Hnrnpll – Heterogeneous nuclear ribonucleoprotein L-like, Mus musculus [Q921F4] (entries 1 to 197 of 395)

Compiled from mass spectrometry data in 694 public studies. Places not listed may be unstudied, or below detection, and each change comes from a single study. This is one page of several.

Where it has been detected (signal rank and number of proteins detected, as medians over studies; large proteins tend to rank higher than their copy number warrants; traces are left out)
• round spermatids	no. 260 of 6100 (2 studies, 150 to 370)
• embryo head	no. 490 of 7400 (1 study)
• cortical neurons (Mus musculus with West Nile virus)	no. 400 of 4800 (1 study)
• spermatocytes	no. 530 of 7000 (1 study)
• LLC cells	no. 500 of 5500 (1 study)
• forebrain excitatory neurons	no. 480 of 4700 (1 study)
• MutuDC cells	no. 560 of 6400 (1 study)
• retinal progenitor cells	no. 500 of 4700 (1 study)
• posterior presomitic mesoderm	no. 620 of 7400 (1 study)
• neocortex	no. 530 of 5100 (1 study)
• kidney medullary cells	no. 490 of 4200 (1 study)
• somites	no. 660 of 7500 (1 study)
• anterior presomitic mesoderm	no. 660 of 7500 (1 study)
• BV-2 cells	no. 590 of 6000 (5 studies, 470 to 1600)
• embryonic cerebral cortex	no. 610 of 6200 (2 studies, 370 to 850)
• spinal cord stem cell cultures	no. 560 of 4900 (1 study)
• B16-F10 cells	no. 710 of 7400 (1 study)
• head	no. 640 of 5800 (1 study)
• E0771 cells	no. 680 of 6000 (1 study)
• dentate gyrus granule cell layer	no. 540 of 3700 (1 study)
• T cells	no. 700 of 6100 (3 studies, 640 to 1200)
• bone marrow inflammatory monocytes	no. 730 of 6700 (1 study)
• orthotopic ovarian tumor	no. 280 of 930 (1 study)
• ML-1 cells	no. 760 of 7000 (1 study)
• lung tumor	no. 640 of 5000 (2 studies, 360 to 920)
• liver sinusoidal endothelial cells	no. 740 of 6500 (1 study)
• alveolar type 2 cells	no. 570 of 3700 (1 study)
• NSC-34 cells	no. 750 of 6300 (1 study)
• cortical thymic epithelial cells	no. 510 of 2900 (1 study)
• B16 cells	no. 710 of 5600 (1 study)
• liver endothelial cells	no. 610 of 4100 (1 study)
• C2C12 cells	no. 750 of 6100 (2 studies, 720 to 770)
• spinal cord macrophages	no. 890 of 8400 (1 study)
• embryo	no. 740 of 5700 (1 study)
• MIN6 cells	no. 740 of 5600 (2 studies, 640 to 850)
• preMegE bone marrow progenitors	no. 640 of 4200 (1 study)
• neural progenitor cells	no. 490 of 2400 (3 studies, 410 to 1500)
• blood progenitor cells	no. 920 of 8300 (1 study)
• bone marrow monocytes	no. 650 of 4100 (1 study)
• CD4+ T cells	no. 830 of 6600 (8 studies, middle half 660 to 990)
• muscle satellite cells	no. 540 of 2700 (1 study)
• AML12 cells	no. 670 of 4100 (3 studies, 630 to 1500)
• tendon	no. 500 of 2300 (1 study)
• skin fibroblasts	no. 770 of 5400 (1 study)
• thymus	no. 930 of 7800 (3 studies, 410 to 1400)
• cortical GFP-negative cells	no. 660 of 3900 (2 studies, 630 to 700)
• neural stem cells	no. 630 of 3600 (4 studies, 250 to 1100)
• T-cell blasts	no. 690 of 4100 (1 study)
• AML cells	no. 800 of 5600 (1 study)
• testis	no. 800 of 5500 (8 studies, middle half 690 to 1200)
• γδT17 cells	no. 840 of 6100 (1 study)
• IMG microglial cells	no. 950 of 7700 (2 studies, 710 to 1200)
• neural retina	no. 860 of 6200 (2 studies, 820 to 900)
• spermatogonia	no. 840 of 5900 (2 studies, 700 to 990)
• lung adenocarcinoma cells	no. 820 of 5500 (1 study)
• iKras PDAC cells	no. 800 of 5100 (1 study)
• primary neurons	no. 1100 of 9200 (1 study)
• Ba/F3 cells	no. 810 of 4900 (3 studies, 800 to 850)
• pancreatic epithelial cells	no. 840 of 5400 (1 study)
• preCFU-E bone marrow progenitors	no. 770 of 4400 (1 study)
• CLU177 cells	no. 740 of 4100 (1 study)
• olfactory bulb	no. 700 of 3600 (3 studies, 660 to 1000)
• forebrain	no. 1000 of 7600 (1 study)
• KP-1 cells	no. 710 of 3600 (1 study)
• glomerular endothelial cells	no. 760 of 4000 (1 study)
• fibroblasts	no. 960 of 6400 (2 studies, 670 to 1300)
• glomeruli	no. 1200 of 9700 (1 study)
• pancreatic cancer cells	no. 1000 of 7100 (1 study)
• Neuro-2a cells	no. 1000 of 6900 (3 studies, 580 to 1800)
• colon epithelium (Mus musculus with Citrobacter rodentium)	no. 970 of 6300 (1 study)
• hippocampal CA pyramidal cell layer	no. 760 of 3800 (1 study)
• LM3 cells	no. 950 of 5800 (1 study)
• dentate gyrus	no. 860 of 4700 (1 study)
• mIMCD-3 cells	no. 900 of 5100 (2 studies, 640 to 1200)
• lineage-negative bone marrow cells	no. 800 of 4000 (1 study)
• primary myoblasts	no. 910 of 5000 (2 studies, 800 to 1000)
• ovary	no. 1100 of 6900 (2 studies, 790 to 1400)
• mesangial cells	no. 780 of 3500 (1 study)
• colon epithelial cells	no. 900 of 4700 (5 studies, 600 to 2100)
• lymph node T cells	no. 1100 of 7000 (1 study)
• glomerulus	no. 1000 of 6100 (3 studies, 1000 to 2100)
• podocytes	no. 990 of 5500 (2 studies, 980 to 1000)
• cortical neurons	no. 960 of 4900 (9 studies, middle half 610 to 1000)
• gastruloids	no. 970 of 5000 (1 study)
• distal colon	no. 1100 of 6000 (1 study)
• GT1-7 cells	no. 840 of 3700 (1 study)
• microglia	no. 1100 of 6000 (9 studies, middle half 690 to 1200)
• TtT/GF cells	no. 620 of 2000 (1 study)
• NCU10K cells	no. 830 of 3600 (1 study)
• spinal cord neural stem cells	no. 1000 of 5400 (1 study)
• dorsal root ganglion	no. 1200 of 7900 (3 studies, 1000 to 3000)
• Hoxb8-derived neutrophils	no. 890 of 3900 (1 study)
• KPK cells	no. 860 of 3700 (1 study)
• ileum	no. 1100 of 6100 (1 study)
• activated splenocytes	no. 1000 of 5000 (1 study)
• lung neutrophils	no. 920 of 4000 (2 studies, 730 to 1100)
• proximal colon	no. 1100 of 5900 (1 study)
• CD8+ T cells	no. 1200 of 6500 (15 studies, middle half 820 to 1500)
• immortalized macrophages	no. 1000 of 4900 (1 study)
• spleen T cells	no. 860 of 3300 (1 study)
• 3T3-L1 adipocytes	no. 820 of 3000 (1 study)
• bone marrow neutrophils	no. 960 of 4000 (3 studies, 880 to 1500)
• calvarial osteoblasts	no. 1100 of 4800 (1 study)
• brain endothelial cells	no. 1000 of 4300 (5 studies, 790 to 1700)
• mammary tumor cells	no. 800 of 2700 (1 study)
• retina	no. 850 of 3100 (15 studies, middle half 670 to 990)
• prefrontal cortex	no. 1200 of 5600 (4 studies, 800 to 1300)
• Hoxb8-FL cells	no. 800 of 2600 (1 study)
• bEnd.3 cells	no. 1100 of 5300 (2 studies, 640 to 1600)
• intestinal organoids	no. 1100 of 4600 (3 studies, 430 to 1300)
• pancreatic islets	no. 1300 of 7200 (4 studies, 1200 to 1800)
• intestinal crypts	no. 1000 of 4100 (1 study)
• rod photoreceptors	no. 510 of 1100 (1 study)
• J774A.1 cells	no. 1200 of 5900 (1 study)
• cytotoxic T cells	no. 1300 of 6600 (5 studies, 930 to 1500)
• Hoxb8 progenitor cells	no. 1100 of 4800 (1 study)
• lung tumor-derived cells	no. 680 of 1800 (1 study)
• reprogrammed hepatocytes	no. 990 of 3800 (1 study)
• pericytes	no. 1100 of 5000 (1 study)
• activated T cells	no. 770 of 2300 (1 study)
• cultured microglia	no. 1400 of 7000 (1 study)
• pluripotent stem cells	no. 1400 of 7000 (1 study)
• naive CD8+ T cells	no. 1100 of 4700 (2 studies, 900 to 1300)
• neuroblastoma tumor	no. 1500 of 8200 (2 studies, 1400 to 1600)
• cerebellum	no. 1000 of 3600 (11 studies, middle half 800 to 1100)
• Paneth cells	no. 1100 of 4600 (1 study)
• small cell lung cancer cells	no. 1300 of 5700 (1 study)
• muscle stem cells	no. 1300 of 5900 (2 studies)
• N9 microglia	no. 1400 of 6300 (1 study)
• Paneth cells (Mus musculus with Salmonella enterica)	no. 1200 of 4600 (1 study)
• synovial fluid cells	no. 960 of 3100 (1 study)
• gastric epithelial cells	no. 1200 of 4400 (1 study)
• brainstem	no. 1200 of 5000 (2 studies, 900 to 1600)
• embryonic stem cells	no. 1200 of 4900 (26 studies, middle half 910 to 1500)
• tail tendon	no. 860 of 2300 (1 study)
• hematopoietic progenitor cells	no. 1500 of 6600 (1 study)
• hippocampal neurons	no. 1500 of 7300 (2 studies, 1300 to 1800)
• thoracic aorta	no. 1600 of 7900 (1 study)
• cone photoreceptors	no. 600 of 1100 (1 study)
• cecum	no. 1200 of 4200 (1 study)
• embryonic fibroblasts	no. 1300 of 4800 (26 studies, middle half 960 to 1500)
• paw skin	no. 1500 of 6900 (2 studies, 1300 to 1700)
• NIH-3T3 cells	no. 1300 of 4900 (7 studies, 740 to 1700)
• Pfa1 cells	no. 1200 of 4100 (1 study)
• cortical cultures (Mus musculus with Human alphaherpesvirus 1)	no. 1200 of 4100 (1 study)
• kidney glomerulus	no. 1700 of 8800 (1 study)
• midbrain	no. 1300 of 5100 (1 study)
• preosteoclasts	no. 1400 of 5600 (1 study)
• Pfa1 embryonic fibroblasts	no. 820 of 1900 (1 study)
• lung fibroblasts	no. 1600 of 7100 (1 study)
• dorsal root ganglion macrophages	no. 820 of 1900 (1 study)
• astrocytes	no. 1600 of 6800 (2 studies, 1400 to 1700)
• induced regulatory T cells	no. 1200 of 3800 (1 study)
• hematopoietic stem cells	no. 750 of 1500 (3 studies, 720 to 1000)
• Y1 cells	no. 1100 of 3400 (1 study)
• osteoclasts	no. 1100 of 3400 (1 study)
• blastocyst	no. 1300 of 4300 (4 studies, 960 to 1900)
• MH22a cells	no. 1600 of 6300 (1 study)
• Hepa 1-6 cells	no. 1700 of 7800 (1 study)
• cerebral cortex	no. 1300 of 4500 (15 studies, middle half 1100 to 1500)
• cortico-hippocampal neurons	no. 1200 of 3800 (1 study)
• cortical astrocytes	no. 1600 of 6500 (1 study)
• corpus callosum	no. 1400 of 5100 (2 studies, 1200 to 1600)
• cortical cultures	no. 1300 of 4200 (1 study)
• macrophages	no. 1500 of 5500 (2 studies, 1300 to 1600)
• Hoxb8-derived macrophages	no. 1400 of 5100 (2 studies, 1100 to 1700)
• immortalized bone marrow-derived macrophages	no. 1300 of 4400 (5 studies, 1100 to 1600)
• BMA3.1A7 cells	no. 1500 of 5500 (1 study)
• striatum	no. 1500 of 5700 (7 studies, 950 to 3100)
• lung	no. 1500 of 5700 (18 studies, middle half 1200 to 2000)
• aorta	no. 1400 of 4600 (2 studies)
• sciatic nerve	no. 1700 of 6700 (4 studies, 1100 to 2300)
• pancreatic cancer organoids	no. 1500 of 5100 (1 study)
• spleen	no. 1700 of 7000 (10 studies, middle half 1700 to 2000)
• brain	no. 1500 of 5000 (43 studies, middle half 1200 to 1700)
• LSK hematopoietic stem and progenitor cells	no. 810 of 1500 (1 study)
• bone marrow-derived macrophages	no. 1500 of 5100 (11 studies, middle half 1100 to 1800)
• cortical projection neurons	no. 800 of 1400 (1 study)
• frontal cortex	no. 1500 of 5400 (2 studies, 800 to 2300)
• cancer-associated fibroblasts	no. 1600 of 5500 (1 study)
• MPC3 cells	no. 1100 of 2500 (1 study)
• RAW264.7 cells	no. 1500 of 5100 (4 studies, 1200 to 2100)
• RIL-175 cells	no. 930 of 1900 (1 study)
• hypothalamus	no. 1700 of 6000 (7 studies, 1500 to 2800)
• C2C12 myoblasts	no. 890 of 1700 (1 study)
• jejunum	no. 1600 of 5400 (3 studies, 1200 to 2800)
• bone marrow	no. 1400 of 4400 (4 studies, 1100 to 1800)
• Th17 cells	no. 1500 of 4600 (2 studies, 960 to 2000)
• natural killer cells	no. 1500 of 4600 (2 studies, 1100 to 1800)
• skin	no. 1600 of 5400 (2 studies, 940 to 2300)
• peritoneal macrophages	no. 1800 of 6800 (1 study)
• cultured hippocampal neurons	no. 1500 of 4400 (1 study)
• small intestine	no. 1700 of 6000 (2 studies, 1100 to 2400)
• alveolar macrophages	no. 1400 of 4000 (1 study)
• hippocampus	no. 1500 of 4300 (39 studies, middle half 1300 to 1900)
• MEF cells	no. 1600 of 5100 (1 study)
• cardiac outflow tract	no. 1800 of 6200 (1 study)